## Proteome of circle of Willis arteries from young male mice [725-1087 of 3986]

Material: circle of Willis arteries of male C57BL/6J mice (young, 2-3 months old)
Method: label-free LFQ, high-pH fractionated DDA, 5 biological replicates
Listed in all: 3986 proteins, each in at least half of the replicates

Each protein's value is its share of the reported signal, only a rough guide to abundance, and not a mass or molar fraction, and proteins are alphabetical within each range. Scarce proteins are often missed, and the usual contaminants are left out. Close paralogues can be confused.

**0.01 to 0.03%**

| gene name | accession | protein |
| --- | --- | --- |
| Acadvl | P50544 | Very long-chain specific acyl-CoA dehydrogenase, mitochondrial |
| Acot13 | Q9CQR4 | Acyl-coenzyme A thioesterase 13 |
| Acot2 | Q9QYR9 | Acyl-coenzyme A thioesterase 2, mitochondrial |
| Acot7 | Q91V12 | Cytosolic acyl coenzyme A thioester hydrolase |
| Acsl6 | Q91WC3 | Long-chain-fatty-acid--CoA ligase 6 |
| Actr10 | Q9QZB7 | Actin-related protein 10 |
| Actr1a | P61164 | Alpha-centractin |
| Actr1b | Q8R5C5 | Beta-centractin |
| Aebp1 | Q640N1 | Adipocyte enhancer-binding protein 1 |
| Aifm1 | Q9Z0X1 | Apoptosis-inducing factor 1, mitochondrial |
| Akap12 | Q9WTQ5 | A-kinase anchor protein 12 |
| Aldh9a1 | Q9JLJ2 | 4-trimethylaminobutyraldehyde dehydrogenase |
| Amph | Q7TQF7 | Amphiphysin |
| Ap2a1 | P17426 | AP-2 complex subunit alpha-1 |
| Ap3d1 | O54774 | AP-3 complex subunit delta-1 |
| Apoe | P08226 | Apolipoprotein E |
| Apoo | Q9DCZ4 | MICOS complex subunit Mic26 |
| Apool | Q78IK4 | MICOS complex subunit Mic27 |
| Arf4 | P61750 | ADP-ribosylation factor 4 |
| Arhgap1 | Q5FWK3 | Rho GTPase-activating protein 1 |
| Arhgdib | Q61599 | Rho GDP-dissociation inhibitor 2 |
| Arl8a | Q8VEH3 | ADP-ribosylation factor-like protein 8A |
| Arpc3 | Q9JM76 | Actin-related protein 2/3 complex subunit 3 |
| Arpc5 | Q9CPW4 | Actin-related protein 2/3 complex subunit 5 |
| Asph | Q8BSY0 | Aspartyl/asparaginyl beta-hydroxylase |
| Ass1 | P16460 | Argininosuccinate synthase |
| Atp2b2 | Q9R0K7 | Plasma membrane calcium-transporting ATPase 2 |
| Atp6v0a1 | Q9Z1G4 | V-type proton ATPase 116 kDa subunit a 1 |
| Atp6v1d | P57746 | V-type proton ATPase subunit D |
| Atp6v1g2 | Q9WTT4 | V-type proton ATPase subunit G 2 |
| Atp8a1 | P70704 | Phospholipid-transporting ATPase IA |
| Auh | Q9JLZ3 | Methylglutaconyl-CoA hydratase, mitochondrial |
| Bcat2 | O35855 | Branched-chain-amino-acid aminotransferase, mitochondrial |
| Bpgm | P15327 | Bisphosphoglycerate mutase |
| Bphl | Q8R164 | Serine hydrolase BPHL |
| Brk1 | Q91VR8 | Protein BRICK1 |
| C3 | P01027 | Complement C3 |
| Cadm3 | Q99N28 | Cell adhesion molecule 3 |
| Cbr1 | P48758 | Carbonyl reductase [NADPH] 1 |
| Cbr2 | P08074 | Carbonyl reductase [NADPH] 2 |
| Cbx3 | P23198 | Chromobox protein homolog 3 |
| Ccdc93 | Q7TQK5 | Coiled-coil domain-containing protein 93 |
| Cd47 | A0A2R8W6P0 | Leukocyte surface antigen CD47 |
| Cdh13 | Q9WTR5 | Cadherin-13 |
| Cdipt | Q8VDP6 | CDP-diacylglycerol--inositol 3-phosphatidyltransferase |
| Cenpv | Q9CXS4 | Centromere protein V |
| Ces1c | P23953 | Carboxylesterase 1C |
| Cfl2 | P45591 | Cofilin-2 |
| Chp1 | P61022 | Calcineurin B homologous protein 1 |
| Cisd1 | Q91WS0 | CDGSH iron-sulfur domain-containing protein 1 |
| Clic1 | Q9Z1Q5 | Chloride intracellular channel protein 1 |
| Clip1 | Q922J3 | CAP-Gly domain-containing linker protein 1 |
| Clpp | O88696 | ATP-dependent Clp protease proteolytic subunit, mitochondrial |
| Clu | Q06890 | Clusterin |
| Cmbl | Q8R1G2 | Carboxymethylenebutenolidase homolog |
| Cnn3 | Q9DAW9 | Calponin-3 |
| Cnot1 | Q6ZQ08 | CCR4-NOT transcription complex subunit 1 |
| Cnrip1 | Q5M8N0 | CB1 cannabinoid receptor-interacting protein 1 |
| Col18a1 | P39061 | Collagen alpha-1(XVIII) chain |
| Comtd1 | Q8BIG7 | Catechol O-methyltransferase domain-containing protein 1 |
| Cpe | Q00493 | Carboxypeptidase E |
| Cplx2 | P84086 | Complexin-2 |
| Cpne3 | Q8BT60 | Copine-3 |
| Ctbp1 | O88712 | C-terminal-binding protein 1 |
| Ctnna2 | Q61301 | Catenin alpha-2 |
| Ctnnb1 | Q02248 | Catenin beta-1 |
| Cttn | Q60598 | Src substrate cortactin |
| Cyb5a | P56395 | Cytochrome b5 |
| Cyc1 | Q9D0M3 | Cytochrome c1, heme protein, mitochondrial |
| Cyfip1 | Q7TMB8 | Cytoplasmic FMR1-interacting protein 1 |
| Cyrib | Q921M7 | CYFIP-related Rac1 interactor B |
| Dag1 | Q62165 | Dystroglycan 1 |
| Dctn1 | O08788 | Dynactin subunit 1 |
| Ddah1 | Q9CWS0 | N(G),N(G)-dimethylarginine dimethylaminohydrolase 1 |
| Ddx1 | Q91VR5 | ATP-dependent RNA helicase DDX1 |
| Ddx39b | Q9Z1N5 | Spliceosome RNA helicase Ddx39b |
| Ddx3x/D1Pas1 | Q62167 | ATP-dependent RNA helicase DDX3X |
| Dhrs1 | Q99L04 | Dehydrogenase/reductase SDR family member 1 |
| Dhrs7 | Q9CXR1 | Dehydrogenase/reductase SDR family member 7 |
| Dlg1 | Q811D0 | Disks large homolog 1 |
| Dnajc5 | P60904 | DnaJ homolog subfamily C member 5 |
| Dnm2 | Q3TCR7 | Dynamin-2 |
| Dpysl5 | Q9EQF6 | Dihydropyrimidinase-related protein 5 |
| Dtna | Q9D2N4 | Dystrobrevin alpha |
| Dynll2 | Q9D0M5 | Dynein light chain 2, cytoplasmic |
| Eef1b | O70251 | Elongation factor 1-beta |
| Eef1d | A0A0R4J1E2 | Elongation factor 1-delta |
| Eef1g | Q9D8N0 | Elongation factor 1-gamma |
| Eftud2 | O08810 | 116 kDa U5 small nuclear ribonucleoprotein component |
| Ehd1 | Q9WVK4 | EH domain-containing protein 1 |
| Ehd4 | Q9EQP2 | EH domain-containing protein 4 |
| Eif2s1 | Q6ZWX6 | Eukaryotic translation initiation factor 2 subunit 1 |
| Eif4b | Q8BGD9 | Eukaryotic translation initiation factor 4B |
| Eif4h | Q9WUK2 | Eukaryotic translation initiation factor 4H |
| Elavl1 | P70372 | ELAV-like protein 1 |
| Elob | P62869 | Elongin-B |
| Eloc | P83940 | Elongin-C |
| Eml2 | Q7TNG5 | Echinoderm microtubule-associated protein-like 2 |
| Endod1 | Q8C522 | Endonuclease domain-containing 1 protein |
| Epdr1 | Q99M71 | Mammalian ependymin-related protein 1 |
| Erp29 | P57759 | Endoplasmic reticulum resident protein 29 |
| Esd | Q9R0P3 | S-formylglutathione hydrolase |
| Ezr | P26040 | Ezrin |
| F13a1 | Q8BH61 | Coagulation factor XIII A chain |
| Fabp5 | Q05816 | Fatty acid-binding protein 5 |
| Fblim1 | Q71FD7 | Filamin-binding LIM protein 1 |
| Fis1 | Q9CQ92 | Mitochondrial fission 1 protein |
| Fkbp3 | Q62446 | Peptidyl-prolyl cis-trans isomerase FKBP3 |
| Fmo5 | P97872 | Flavin-containing monooxygenase 5 |
| Fscn1 | Q61553 | Fascin |
| Fundc2 | Q9D6K8 | FUN14 domain-containing protein 2 |
| Fxyd6 | Q9D164 | FXYD domain-containing ion transport regulator 6 |
| Fyco1 | Q8VDC1 | FYVE and coiled-coil domain-containing protein 1 |
| Gaa | P70699 | Lysosomal alpha-glucosidase |
| Gad1 | P48318 | Glutamate decarboxylase 1 |
| Gad2 | P48320 | Glutamate decarboxylase 2 |
| Glod4 | Q9CPV4 | Glyoxalase domain-containing protein 4 |
| Gna13 | P27601 | Guanine nucleotide-binding protein subunit alpha-13 |
| Gng2 | P63213 | Guanine nucleotide-binding protein G(I)/G(S)/G(O) subunit gamma-2 |
| Gng7 | Q61016 | Guanine nucleotide-binding protein G(I)/G(S)/G(O) subunit gamma-7 |
| Gpd1l | Q3ULJ0 | Glycerol-3-phosphate dehydrogenase 1-like protein |
| Gps1 | Q99LD4 | COP9 signalosome complex subunit 1 |
| Gpx1 | P11352 | Glutathione peroxidase 1 |
| Grn | P28798 | Progranulin |
| Gsk3b | Q9WV60 | Glycogen synthase kinase-3 beta |
| Gstm5 | P48774 | Glutathione S-transferase Mu 5 |
| Hacd3 | Q8K2C9 | Very-long-chain (3R)-3-hydroxyacyl-CoA dehydratase 3 |
| Hars1 | Q61035 | Histidine--tRNA ligase, cytoplasmic |
| Hdgf | P51859 | Hepatoma-derived growth factor |
| Hdgfl3 | Q9JMG7 | Hepatoma-derived growth factor-related protein 3 |
| Hdhd2 | Q3UGR5 | Haloacid dehalogenase-like hydrolase domain-containing protein 2 |
| Hdlbp | Q8VDJ3 | Vigilin |
| Hint2 | Q9D0S9 | Adenosine 5'-monophosphoramidase HINT2 |
| Hmgcl | P38060 | Hydroxymethylglutaryl-CoA lyase, mitochondrial |
| Hmgcs2 | P54869 | Hydroxymethylglutaryl-CoA synthase, mitochondrial |
| Hnrnpc | Q9Z204 | Heterogeneous nuclear ribonucleoproteins C1/C2 |
| Hnrnpr | Q8VHM5 | Heterogeneous nuclear ribonucleoprotein Q |
| Hnrnpul2 | Q00PI9 | Heterogeneous nuclear ribonucleoprotein U-like protein 2 |
| Hpx | Q91X72 | Hemopexin |
| Hsd17b12 | O70503 | Very-long-chain 3-oxoacyl-CoA reductase |
| Hspa12b | Q9CZJ2 | Heat shock 70 kDa protein 12B |
| Hspa1a/Hspa1b | Q61696 | Heat shock 70 kDa protein 1A |
| Hspa2 | P17156 | Heat shock-related 70 kDa protein 2 |
| Hspg2 | Q05793 | Basement membrane-specific heparan sulfate proteoglycan core protein |
| Hsph1 | Q61699 | Heat shock protein 105 kDa |
| Idh3g | P70404 | Isocitrate dehydrogenase [NAD] subunit gamma 1, mitochondrial |
| Ilk | O55222 | Scaffold protein ILK |
| Impa1 | O55023 | Inositol monophosphatase 1 |
| Iqgap1 | Q9JKF1 | Ras GTPase-activating-like protein IQGAP1 |
| Itga1 | Q3V3R4 | Integrin alpha-1 |
| Itga3 | Q62470 | Integrin alpha-3 |
| Itga7 | Q3TZS3 | Integrin alpha-7 |
| Itgb6 | Q9Z0T9 | Integrin beta-6 |
| Jam3 | Q9D8B7 | Junctional adhesion molecule C |
| Kank2 | Q8BX02 | KN motif and ankyrin repeat domain-containing protein 2 |
| Kctd12 | Q6WVG3 | BTB/POZ domain-containing protein KCTD12 |
| Kif5b | Q61768 | Kinesin-1 heavy chain |
| Lamp1 | P11438 | Lysosome-associated membrane glycoprotein 1 |
| Lasp1 | Q61792 | LIM and SH3 domain protein 1 |
| Lbr | Q3U9G9 | Delta(14)-sterol reductase LBR |
| Ldb3 | Q9JKS4 | LIM domain-binding protein 3 |
| Letm1 | Q9Z2I0 | Mitochondrial proton/calcium exchanger protein |
| Lman1 | Q9D0F3 | Protein ERGIC-53 |
| Lnpk | Q7TQ95 | Endoplasmic reticulum junction formation protein lunapark |
| Lpp | Q8BFW7 | Lipoma-preferred partner homolog |
| Lrp1 | Q91ZX7 | Prolow-density lipoprotein receptor-related protein 1 |
| Lrpap1 | P55302 | Alpha-2-macroglobulin receptor-associated protein |
| Lrpprc | Q6PB66 | Leucine-rich PPR motif-containing protein, mitochondrial |
| Lum | P51885 | Lumican |
| Lypla1 | P97823 | Acyl-protein thioesterase 1 |
| M6pr | P24668 | Cation-dependent mannose-6-phosphate receptor |
| Macf1 | Q9QXZ0 | Microtubule-actin cross-linking factor 1, isoforms 1/2/3/4 |
| Macroh2a1 | Q9QZQ8 | Core histone macro-H2A.1 |
| Maged1 | Q9QYH6 | Melanoma-associated antigen D1 |
| Maoa | Q64133 | Amine oxidase [flavin-containing] A |
| Map1a | Q9QYR6 | Microtubule-associated protein 1A |
| Map1lc3a | Q91VR7 | Microtubule-associated protein 1 light chain 3 alpha |
| Map2 | P20357 | Microtubule-associated protein 2 |
| Map2k1 | P31938 | Dual specificity mitogen-activated protein kinase kinase 1 |
| Mapk1 | P63085 | Mitogen-activated protein kinase 1 |
| Mapk3 | Q63844 | Mitogen-activated protein kinase 3 |
| Mapre1 | Q61166 | Microtubule-associated protein RP/EB family member 1 |
| Marcksl1 | P28667 | MARCKS-related protein |
| Matr3 | Q8K310 | Matrin-3 |
| Mfge8 | P21956 | Lactadherin |
| Moxd1 | Q9CXI3 | DBH-like monooxygenase protein 1 |
| Mpc1 | P63030 | Mitochondrial pyruvate carrier 1 |
| Mpc2 | Q9D023 | Mitochondrial pyruvate carrier 2 |
| Mtatp8 | P03930 | ATP synthase F(0) complex subunit 8 |
| Mtdh | Q80WJ7 | Protein LYRIC |
| Mtpn | P62774 | Myotrophin |
| Mug1 | P28665 | Murinoglobulin-1 |
| Myo18a | Q9JMH9 | Unconventional myosin-XVIIIa |
| Myo1c | Q9WTI7 | Unconventional myosin-Ic |
| Myo9b | Q9QY06 | Unconventional myosin-IXb |
| Myof | Q69ZN7 | Myoferlin |
| Naa15 | Q80UM3 | N-alpha-acetyltransferase 15, NatA auxiliary subunit |
| Napa | Q9DB05 | Alpha-soluble NSF attachment protein |
| Napg | Q9CWZ7 | Gamma-soluble NSF attachment protein |
| Naxe | Q8K4Z3 | NAD(P)H-hydrate epimerase |
| Nckap1 | P28660 | Nck-associated protein 1 |
| Ndrg3 | Q9QYF9 | Protein NDRG3 |
| Ndufa11 | Q9D8B4 | NADH dehydrogenase [ubiquinone] 1 alpha subcomplex subunit 11 |
| Ndufa12 | Q7TMF3 | NADH dehydrogenase [ubiquinone] 1 alpha subcomplex subunit 12 |
| Ndufa7 | Q9Z1P6 | NADH dehydrogenase [ubiquinone] 1 alpha subcomplex subunit 7 |
| Ndufa8 | Q9DCJ5 | NADH dehydrogenase [ubiquinone] 1 alpha subcomplex subunit 8 |
| Ndufa9 | Q9DC69 | NADH dehydrogenase [ubiquinone] 1 alpha subcomplex subunit 9, mitochondrial |
| Ndufb4 | Q9CQC7 | NADH dehydrogenase [ubiquinone] 1 beta subcomplex subunit 4 |
| Ndufb6 | Q3UIU2 | NADH dehydrogenase [ubiquinone] 1 beta subcomplex subunit 6 |
| Ndufb7 | Q9CR61 | NADH dehydrogenase [ubiquinone] 1 beta subcomplex subunit 7 |
| Ndufb9 | Q9CQJ8 | NADH dehydrogenase [ubiquinone] 1 beta subcomplex subunit 9 |
| Ndufc2 | Q9CQ54 | NADH dehydrogenase [ubiquinone] 1 subunit C2 |
| Ndufs6 | P52503 | NADH dehydrogenase [ubiquinone] iron-sulfur protein 6, mitochondrial |
| Nfasc | A0A087WPX3 | Neurofascin |
| Nherf1 | P70441 | Na(+)/H(+) exchange regulatory cofactor NHE-RF1 |
| Nid1 | P10493 | Nidogen-1 |
| Nipsnap1 | O55125 | Protein NipSnap homolog 1 |
| Nipsnap2 | O55126 | Protein NipSnap homolog 2 |
| Nono | Q99K48 | Non-POU domain-containing octamer-binding protein |
| Npepps | Q11011 | Puromycin-sensitive aminopeptidase |
| Ntm | Q99PJ0 | Neurotrimin |
| Omg | Q63912 | Oligodendrocyte-myelin glycoprotein |
| Opa3 | Q505D7 | Optic atrophy 3 protein homolog |
| Otub1 | Q7TQI3 | Ubiquitin thioesterase OTUB1 |
| Pa2g4 | P50580 | Proliferation-associated protein 2G4 |
| Pafah1b2 | Q61206 | Platelet-activating factor acetylhydrolase IB subunit alpha2 |
| Pck2 | Q8BH04 | Phosphoenolpyruvate carboxykinase [GTP], mitochondrial |
| Pcmt1 | P23506 | Protein-L-isoaspartate(D-aspartate) O-methyltransferase |
| Pcp4l1 | Q6W8Q3 | Purkinje cell protein 4-like protein 1 |
| Pdlim3 | O70209 | PDZ and LIM domain protein 3 |
| Pdlim5 | Q8CI51 | PDZ and LIM domain protein 5 |
| Pea15 | Q62048 | Astrocytic phosphoprotein PEA-15 |
| Pfkp | Q9WUA3 | ATP-dependent 6-phosphofructokinase, platelet type |
| Pfn2 | Q9JJV2 | Profilin-2 |
| Pgm1 | Q9D0F9 | Phosphoglucomutase-1 |
| Pkd2 | O35245 | Polycystin-2 |
| Plpbp | Q9Z2Y8 | Pyridoxal phosphate homeostasis protein |
| Plpp3 | Q99JY8 | Phospholipid phosphatase 3 |
| Pls3 | Q99K51 | Plastin-3 |
| Plxnb2 | B2RXS4 | Plexin-B2 |
| Por | P37040 | NADPH--cytochrome P450 reductase |
| Ppp1r12a | Q9DBR7 | Protein phosphatase 1 regulatory subunit 12A |
| Ppp2r2a | Q6P1F6 | Serine/threonine-protein phosphatase 2A 55 kDa regulatory subunit B alpha isoform |
| Prep | Q9QUR6 | Prolyl endopeptidase |
| Prkar2a | P12367 | cAMP-dependent protein kinase type II-alpha regulatory subunit |
| Prkar2b | P31324 | cAMP-dependent protein kinase type II-beta regulatory subunit |
| Prkca | P20444 | Protein kinase C alpha type |
| Prkcg | P63318 | Protein kinase C gamma type |
| Prxl2a | Q9CYH2 | Peroxiredoxin-like 2A |
| Psmb1 | O09061 | Proteasome subunit beta type-1 |
| Psmb3 | Q9R1P1 | Proteasome subunit beta type-3 |
| Psmb7 | P70195 | Proteasome subunit beta type-7 |
| Ptges3 | Q9R0Q7 | Prostaglandin E synthase 3 |
| Ptpa | P58389 | Serine/threonine-protein phosphatase 2A activator |
| Ptpn11 | P35235 | Tyrosine-protein phosphatase non-receptor type 11 |
| Ptprz1 | B9EKR1 | Receptor-type tyrosine-protein phosphatase zeta |
| Purb | O35295 | Transcriptional regulator protein Pur-beta |
| Qdpr | Q8BVI4 | Dihydropteridine reductase |
| Rab1b | Q9D1G1 | Ras-related protein Rab-1B |
| Rab8b | P61028 | Ras-related protein Rab-8B |
| Rad23b | P54728 | UV excision repair protein RAD23 homolog B |
| Raly | Q64012 | RNA-binding protein Raly |
| Rap1gds1 | E9Q912 | Rap1 GTPase-GDP dissociation stimulator 1 |
| Rbbp4 | Q60972 | Histone-binding protein RBBP4 |
| Rbm3 | O89086 | RNA-binding protein 3 |
| Rbmxl1 | Q91VM5 | RNA binding motif protein, X-linked-like-1 |
| Rcn1 | Q05186 | Reticulocalbin-1 |
| Rcn2 | Q8BP92 | Reticulocalbin-2 |
| Rdx | P26043 | Radixin |
| Rhog | P84096 | Rho-related GTP-binding protein RhoG |
| Rhot1 | Q8BG51 | Mitochondrial Rho GTPase 1 |
| Rpl21 | O09167 | Large ribosomal subunit protein eL21 |
| Rpl22 | P67984 | Large ribosomal subunit protein eL22 |
| Rpl27 | P61358 | Large ribosomal subunit protein eL27 |
| Rpl31 | P62900 | Large ribosomal subunit protein eL31 |
| Rpl34 | Q9D1R9 | Large ribosomal subunit protein eL34 |
| Rpl35a | O55142 | Large ribosomal subunit protein eL33 |
| Rpl36a | P83882 | Large ribosomal subunit protein eL42 |
| Rplp2 | P99027 | Large ribosomal subunit protein P2 |
| Rps11 | P62281 | Small ribosomal subunit protein uS17 |
| Rps15 | P62843 | Small ribosomal subunit protein uS19 |
| Rps15a | P62245 | Small ribosomal subunit protein uS8 |
| Rps16 | P14131 | Small ribosomal subunit protein uS9 |
| Rps23 | P62267 | Small ribosomal subunit protein uS12 |
| Rps5 | P97461 | Small ribosomal subunit protein uS7 |
| Rps7 | P62082 | Small ribosomal subunit protein eS7 |
| Rras | P10833 | Ras-related protein R-Ras |
| S100a1 | P56565 | Protein S100-A1 |
| S100a13 | P97352 | Protein S100-A13 |
| Samhd1 | Q60710 | Deoxynucleoside triphosphate triphosphohydrolase SAMHD1 |
| Sbf1 | Q6ZPE2 | Myotubularin-related protein 5 |
| Sccpdh | Q8R127 | Saccharopine dehydrogenase-like oxidoreductase |
| Scg2 | Q03517 | Secretogranin-2 |
| Scrn1 | Q9CZC8 | Secernin-1 |
| Selenbp1/Selenbp2 | P17563 | Methanethiol oxidase |
| Septin3 | Q9Z1S5 | Neuronal-specific septin-3 |
| Septin6 | Q9R1T4 | Septin-6 |
| Septin8 | Q8CHH9 | Septin-8 |
| Serping1 | P97290 | Plasma protease C1 inhibitor |
| Set | Q9EQU5 | Protein SET |
| Sfxn5 | Q925N0 | Sideroflexin-5 |
| Sh3bgrl3 | Q91VW3 | SH3 domain-binding glutamic acid-rich-like protein 3 |
| Slc12a5 | Q91V14 | Solute carrier family 12 member 5 |
| Slc13a3 | Q91Y63 | Na(+)/dicarboxylate cotransporter 3 |
| Slc13a4 | Q8BZ82 | Solute carrier family 13 (sodium/sulfate symporters), member 4 |
| Slc20a2 | Q80UP8 | Sodium-dependent phosphate transporter 2 |
| Slc25a20 | Q9Z2Z6 | Mitochondrial carnitine/acylcarnitine carrier protein |
| Slc25a22 | Q9D6M3 | Mitochondrial glutamate carrier 1 |
| Slc25a24 | Q8BMD8 | Mitochondrial adenyl nucleotide antiporter SLC25A24 |
| Slc2a3 | P32037 | Solute carrier family 2, facilitated glucose transporter member 3 |
| Slc4a1 | P04919 | Band 3 anion transport protein |
| Slmap | Q3URD3 | Sarcolemmal membrane-associated protein |
| Smtn | Q921U8 | Smoothelin |
| Snap25 | P60879 | Synaptosomal-associated protein 25 |
| Snrpd2 | P62317 | Small nuclear ribonucleoprotein Sm D2 |
| Snrpd3 | P62320 | Small nuclear ribonucleoprotein Sm D3 |
| Snx2 | Q9CWK8 | Sorting nexin-2 |
| Spcs2 | Q9CYN2 | Signal peptidase complex subunit 2 |
| Spr | Q64105 | Sepiapterin reductase |
| Sri | Q6P069 | Sorcin |
| Srsf2 | Q62093 | Serine/arginine-rich splicing factor 2 |
| Srsf4 | Q8VE97 | Serine/arginine-rich splicing factor 4 |
| Ssb | P32067 | Lupus La protein homolog |
| St13 | Q99L47 | Hsc70-interacting protein |
| Sub1 | P11031 | Activated RNA polymerase II transcriptional coactivator p15 |
| Suclg2 | Q9Z2I8 | Succinate--CoA ligase [GDP-forming] subunit beta, mitochondrial |
| Sumo2 | P61957 | Small ubiquitin-related modifier 2 |
| Supv3l1 | Q80YD1 | ATP-dependent RNA helicase SUPV3L1, mitochondrial |
| Surf4 | Q64310 | Surfeit locus protein 4 |
| Sv2a | Q9JIS5 | Synaptic vesicle glycoprotein 2A |
| Sv2b | Q8BG39 | Synaptic vesicle glycoprotein 2B |
| Syngr1 | O55100 | Synaptogyrin-1 |
| Synm | Q70IV5 | Synemin |
| Tagln3 | Q9R1Q8 | Transgelin-3 |
| Tardbp | Q921F2 | TAR DNA-binding protein 43 |
| Tcp1 | P11983 | T-complex protein 1 subunit alpha |
| Tecr | Q9CY27 | Very-long-chain enoyl-CoA reductase |
| Tgfb1i1 | Q62219 | Transforming growth factor beta-1-induced transcript 1 protein |
| Thrap3 | Q569Z6 | Thyroid hormone receptor-associated protein 3 |
| Timm13 | P62075 | Mitochondrial import inner membrane translocase subunit Tim13 |
| Tmem109 | Q3UBX0 | Voltage-gated monoatomic cation channel TMEM109 |
| Tmsb10 | Q6ZWY8 | Thymosin beta-10 |
| Tnr | Q8BYI9 | Tenascin-R |
| Tns1 | E9Q0S6 | Tensin-1 |
| Tomm70 | Q9CZW5 | Mitochondrial import receptor subunit TOM70 |
| Tpr | Q7M739 | Nucleoprotein TPR |
| Ttyh1 | Q9D3A9 | Protein tweety homolog 1 |
| Tubal3 | Q3UX10 | Tubulin alpha chain-like 3 |
| Tubb1 | A2AQ07 | Tubulin beta-1 chain |
| Txndc5 | Q91W90 | Thioredoxin domain-containing protein 5 |
| Ube2d3/Ube2d2b | P61079 | Ubiquitin-conjugating enzyme E2 D3 |
| Ube2l3 | P68037 | Ubiquitin-conjugating enzyme E2 L3 |
| Ube3a | O08759 | Ubiquitin-protein ligase E3A |
| Utrn | E9Q6R7 | Utrophin |
| Vapa | Q9WV55 | Vesicle-associated membrane protein-associated protein A |
| Vars1 | Q9Z1Q9 | Valine--tRNA ligase |
| Vps26b | Q8C0E2 | Vacuolar protein sorting-associated protein 26B |
| Vps29 | Q9QZ88 | Vacuolar protein sorting-associated protein 29 |
| Vps35 | Q9EQH3 | Vacuolar protein sorting-associated protein 35 |
| Vwf | Q8CIZ8 | von Willebrand factor |
| Ybx1 | P62960 | Y-box-binding protein 1 |
| Zc3h7b | F8VPP8 | Zinc finger CCCH type containing 7B |
| Zyx | Q62523 | Zyxin |